Title: ZEAMMB73_Zm00001d035722 (Actin-7) in Zea mays

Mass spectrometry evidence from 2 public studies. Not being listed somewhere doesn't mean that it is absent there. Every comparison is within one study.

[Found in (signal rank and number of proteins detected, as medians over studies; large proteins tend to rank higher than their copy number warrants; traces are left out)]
- embryo — rank 150 of 1700 (1 study)
- callus — rank 140 of 1400 (1 study)
- leaf — rank 510 of 1700 (1 study)

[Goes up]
- callus induced from mature embryo (one month) vs mature embryo, in callus induced in culture from mature zygotic embryos of maize Tuxpeño VS-535 vs mature zygotic embryos of maize Tuxpeño VS-535: 2.1× (n=3)

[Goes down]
- mature embryo vs immature embryo, in mature zygotic embryos of maize Tuxpeño VS-535 vs immature zygotic embryos of maize Tuxpeño VS-535: 1.5× (n=3)